**Oryza sativa Os09g0487600, Os09g0487600 protein [A0A0P0XNS4]**

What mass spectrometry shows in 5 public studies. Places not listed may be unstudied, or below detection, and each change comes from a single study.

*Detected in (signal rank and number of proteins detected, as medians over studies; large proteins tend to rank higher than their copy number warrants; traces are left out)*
- shoot (Oryza sativa with Rhizoctonia solani) — #1900 of 4300 (1 study)
- leaf — #2600 of 7500 (3 studies, 2200 to 3200)
- seedling — #2200 of 4200 (1 study)
- shoot — #2300 of 4300 (1 study)
- seed — #3800 of 6000 (1 study)

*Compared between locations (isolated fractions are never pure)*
- Oryza sativa; seed vs leaf: 2.5x lower (n=3)